# Kazrin (KAZN) in Homo sapiens

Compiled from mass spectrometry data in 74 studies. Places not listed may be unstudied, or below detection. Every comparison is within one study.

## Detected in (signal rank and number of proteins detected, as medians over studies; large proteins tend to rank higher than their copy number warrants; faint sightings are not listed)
- prefrontal cortex — no. 2200 of 8500 (1 study)
- Ishikawa cells — no. 2500 of 6800 (1 study)
- cortical plate — no. 1600 of 2600 (1 study)
- colorectal tumor — no. 3400 of 10000 (1 study)
- cerebellum — no. 2100 of 3500 (2 studies, 2000 to 2300)
- brain — no. 2700 of 5500 (2 studies, 1300 to 4100)
- iPSC-derived neural cells — no. 3500 of 8300 (1 study)
- perirhinal cortex — no. 2800 of 4900 (1 study)
- CA1 region of hippocampus — no. 3000 of 5300 (1 study)
- substantia nigra — no. 3100 of 5000 (2 studies, 2900 to 3200)
- cerebral cortex — no. 3400 of 6200 (2 studies, 3100 to 3700)
- cortical organoids — no. 3100 of 4900 (3 studies, 2700 to 3100)
- induced neurons — no. 3900 of 7600 (3 studies, 3600 to 4300)
- cerebral organoids — no. 3900 of 7500 (3 studies, 2600 to 4900)
- hippocampus — no. 3300 of 5300 (1 study)
- LNCaP cells — no. 3700 of 6300 (1 study)
- temporal cortex — no. 3500 of 5300 (1 study)
- white matter — no. 3900 of 6900 (1 study)
- renal proximal tubular epithelial cells (Homo sapiens with BK polyomavirus) — no. 4000 of 6400 (1 study)
- skin fibroblasts — no. 4200 of 7300 (2 studies, 2800 to 5700)
- renal proximal tubular epithelial cells — no. 4000 of 6400 (1 study)
- iPSC-derived astrocytes (Homo sapiens with JC polyomavirus) — no. 4400 of 7600 (1 study)
- MCF7 cells — no. 4200 of 6400 (1 study)
- SW620 cells — no. 4700 of 7900 (1 study)
- HCT116 cells — no. 4600 of 7400 (3 studies, 1700 to 6900)
- NB1 cells — no. 4400 of 6700 (1 study)
- trophectoderm-like cells — no. 5200 of 8600 (1 study)
- MEL202 R625G-DEG cells — no. 5000 of 7900 (1 study)
- K562 cells — no. 4700 of 6900 (1 study)
- SW480 cells — no. 5200 of 7900 (1 study)
- SH-SY5Y cells — no. 5400 of 8400 (1 study)
- glioblastoma cells — no. 5000 of 7200 (1 study)
- 1BR3-hTERT cells — no. 5100 of 7400 (1 study)
- iPSC-derived neuronal cells — no. 5200 of 7600 (1 study)
- TT cells — no. 5500 of 8100 (1 study)
- BT-20 cells — no. 5600 of 8100 (1 study)
- 1321N1 cells — no. 6700 of 11000 (1 study)
- iPSC-derived cardiomyocytes — no. 7600 of 11000 (1 study)

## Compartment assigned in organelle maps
- nucleus — HEK293 cells

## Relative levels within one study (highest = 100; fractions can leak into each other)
- endometrium cancer cell lines 100, ovary cancer cell lines 74, upper aerodigestive tract cancer cell lines 68, kidney cancer cell lines 64, down to haematopoietic and lymphoid cancer cell lines 24
- HCC70 cells 100, SK-BR-3 cells 82, HCC1569 cells 78, HCC1954 cells 69, down to BT-549 cells 48
- NALM-6 cells 100, DND-41 cells 26, Jurkat cells 21, 697 cells 16, down to P12-ICHIKAWA cells 2
- RPE1 cells 100, U2OS cells 33, HCT116 cells 24, HEK293T cells 20

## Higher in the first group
- gemcitabine (20 nM, 24 h) vs untreated [human A375 melanoma cells]: 1.8-fold (n=3)
- vemurafenib (24 h) vs untreated [human A375 melanoma cells]: 2.8-fold (n=3)
- cortical organoids (IDMA medium) vs undifferentiated iPSCs [10-week cortical organoids differentiated from human induced pluripotent stem cells vs human induced pluripotent stem cells (UCLiOO017-A-1 line)]: quantified only in IDMA organoid (n=3)
- cortical organoids (BrainPhys medium) vs undifferentiated iPSCs [10-week cortical organoids differentiated from human induced pluripotent stem cells vs human induced pluripotent stem cells (UCLiOO017-A-1 line)]: quantified only in BrainPhys organoid (n=3)
- embryoid bodies vs iPSCs [embryoid bodies differentiated from human hi12 iPSCs vs human hi12 induced pluripotent stem cells]: 2-fold (n=3)
- embryoid body differentiation vs undifferentiated stem cells [embryoid bodies differentiated from human H9 embryonic stem cells vs human H9 embryonic stem cells]: 1.4-fold (n=3)
- gefitinib-resistant HCC827/GR vs parental HCC827 [human HCC827 lung adenocarcinoma cells]: quantified only in GR resistant (n=3)
- Ngn2-induced neurons (18 days) vs hiPSCs [human hiPSC-derived Ngn2-induced neurons vs human hiPSCs]: 12-fold (n=2)
- day 4 vs day 0 of neuronal differentiation [H9 human embryonic stem cells differentiating into induced neurons by NGN2 induction]: 1.5-fold (n=2)
- day 6 vs day 0 of neuronal differentiation [H9 human embryonic stem cells differentiating into induced neurons by NGN2 induction]: 1.9-fold (n=2)
- day 8 vs day 0 of neuronal differentiation [H9 human embryonic stem cells differentiating into induced neurons by NGN2 induction]: 2.1-fold (n=2)
- day 10 vs day 0 of neuronal differentiation [H9 human embryonic stem cells differentiating into induced neurons by NGN2 induction]: 2.8-fold (n=2)
- day 12 vs day 0 of neuronal differentiation [H9 human embryonic stem cells differentiating into induced neurons by NGN2 induction]: 3.3-fold (n=2)
- day 7 of neuronal differentiation vs undifferentiated iPSCs [human KOLF2.1J iPSCs differentiated into neurons in culture]: 4.7-fold (n=5)
- day 10 of neuronal differentiation vs undifferentiated iPSCs [human KOLF2.1J iPSCs differentiated into neurons in culture]: 16-fold (n=5)
- day 14 of neuronal differentiation vs undifferentiated iPSCs [human KOLF2.1J iPSCs differentiated into neurons in culture]: 22-fold (n=5)
- day 21 of neuronal differentiation vs undifferentiated iPSCs [human KOLF2.1J iPSCs differentiated into neurons in culture]: 29-fold (n=5)
- day 28 of neuronal differentiation vs undifferentiated iPSCs [human KOLF2.1J iPSCs differentiated into neurons in culture]: 31-fold (n=5)
- squamous cell carcinoma vs adenocarcinoma [early-stage non-small cell lung cancer tumours]: 1.5-fold (n=32)
- day 3 vs day 0 of neuronal induction, 2D culture [human ReNcell neural stem cells differentiated into neurons]: 1.5-fold (n=2)
- day 8 vs day 0 of neuronal induction, 2D culture [human ReNcell neural stem cells differentiated into neurons]: 2-fold (n=2)
- day 18 vs day 0 of neuronal induction, 2D culture [human ReNcell neural stem cells differentiated into neurons]: 1.8-fold (n=2)
- 12 h after enzymatic dissociation vs undissociated monolayer [human induced pluripotent stem cell-derived retinal pigment epithelium monolayers]: 1.5-fold (n=3)
- SW620 vs SW480 cells [human SW620 colorectal adenocarcinoma cells vs human SW480 colorectal adenocarcinoma cells]: 1.4-fold (n=3)
- day 60 vs day 40 [intact dorsal forebrain-enriched telencephalic organoids grown from human H9 embryonic stem cells]: 1.6-fold (n=3)

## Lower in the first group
- riboflavin-deficient vs 1 µM riboflavin medium, 144 h [human A375 melanoma cells]: quantified only in riboflavin 144 h (n=5)
- prototypic OROV BeAn infection vs mock [brain organoids derived from human induced pluripotent stem cells]: 1.5-fold (n=3)
- auxin-induced UPF1 depletion (24 h) vs DMSO [human HCT116 cells with auxin-inducible degron-tagged UPF1]: 1.5-fold (n=4)
- chronic heat stress 39 °C for 1 day vs 37 °C, wild type [human HEK293T cells]: 1.8-fold (n=3)
- MG132 vs DMSO in cysteine-free medium [human HEK293T cells]: 1.6-fold (n=4)
- replicative senescent vs proliferative [total lysate of human IMR90 lung fibroblasts]: 1.8-fold (n=4)
- HSV-1 (MOI 0.1, 5 days) vs mock infection [human iPSC-derived (KOLF2.1J) neurons differentiated for 21 days]: 1.7-fold (n=3)
- co-culture with neural progenitor cells vs spheroids alone [human MCF-7 breast cancer cells FACS-sorted from 3D spheroids]: 1.9-fold (n=4)
- day 120 vs day 40 in hSYN1::dTomato+ neurons [hSYN1::dTomato-positive cells FACS-sorted from telencephalic organoids grown from human H9 dual reporter stem cells]: 2.2-fold (n=3)
- differentiation for 10 days vs undifferentiated, wild type [human SH-SY5Y neuroblastoma cells]: 1.6-fold (n=3)
- PIK3R2 siRNA vs nonspecific siRNA [human SKOV3 ovarian cancer cells]: 1.8-fold (n=3)
- MS chronic inactive lesion vs control white matter [laser-microdissected formalin-fixed post-mortem human brain tissue]: quantified only in control white matter (n=3)

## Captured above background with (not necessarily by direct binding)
- PLK1-3HA pull-down vs control pull-down [anti-HA pull-downs from human cultured cells arrested in mitosis with nocodazole and treated with BI-2536]: quantified only in PLK1-3HA (n=6)

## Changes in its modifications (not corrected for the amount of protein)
- S339 phosphorylation (Q674X7): 8 days vs 0 min of differentiation [human pluripotent stem cells differentiating into cerebral organoids]: 1.8-fold higher (n=4)
- S346 phosphorylation (Q674X7): 30 min anti-IgM stimulation vs unstimulated, both with DMSO solvent [human BL-2 Burkitt lymphoma cells]: 1.8-fold higher (n=2)
- S346 phosphorylation (Q674X7): 10% serum (10 min) vs untreated [human ML-1 cells]: 2.5-fold higher (n=4)
- S346 phosphorylation (Q674X7): cisplatin for 24 h vs untreated, V5-CT45 cells [human OVCAR5 ovarian cancer cells]: quantified only in CT45 cisplatin 24h (n=4)
- S352 phosphorylation (Q674X7): 30 min anti-IgM stimulation vs unstimulated, both with DMSO solvent [human BL-2 Burkitt lymphoma cells]: 1.6-fold lower (n=2)
- S352 phosphorylation (Q674X7): 10% serum (10 min) vs untreated [human BT-474 cells]: 5.2-fold higher (n=4)
- S352 phosphorylation (Q674X7): 10% serum (10 min) vs untreated [human ML-1 cells]: 2.6-fold lower (n=4)
- S352 phosphorylation (Q674X7): cisplatin for 24 h vs untreated, V5-CT45 cells [human OVCAR5 ovarian cancer cells]: quantified only in CT45 cisplatin 24h (n=4)
- S367 phosphorylation (Q674X7): 10% serum (10 min) vs untreated [human ML-1 cells]: 2-fold lower (n=4)
- S367 phosphorylation (Q674X7): 1 day vs 0 min of differentiation [human pluripotent stem cells differentiating into cerebral organoids]: 1.3-fold higher (n=4)
- S367 phosphorylation (Q674X7): 4 days vs 0 min of differentiation [human pluripotent stem cells differentiating into cerebral organoids]: 1.5-fold higher (n=4)
- S367 phosphorylation (Q674X7): 8 days vs 0 min of differentiation [human pluripotent stem cells differentiating into cerebral organoids]: 1.7-fold higher (n=4)
- S387 phosphorylation (Q674X7): DYRK1B-SFB overexpression (doxycycline, 36 h) vs DYRK1B control line [human RPE1 epithelial cells]: 1.5-fold higher (n=2)
- S712 phosphorylation (Q674X7): DYRK1B-SFB overexpression (doxycycline, 36 h) vs DYRK1B control line [human RPE1 epithelial cells]: 1.6-fold lower (n=2)
- T333 phosphorylation (Q674X7): 10% serum (10 min) vs untreated [human HaCaT cells]: 2.3-fold lower (n=4)
- T333 phosphorylation (Q674X7): 10% serum (10 min) vs untreated [human MIA PaCa-2 cells]: 2.4-fold lower (n=4)
- T333 phosphorylation (Q674X7): DYRK1A(WT)-SFB overexpression vs parental [human RPE-1 retinal pigment epithelial cells]: 1.7-fold higher (n=4)
- T333 phosphorylation (Q674X7): kinase-dead DYRK1A(K188R)-SFB vs wild-type DYRK1A-SFB overexpression [human RPE-1 retinal pigment epithelial cells]: 1.7-fold lower (n=4)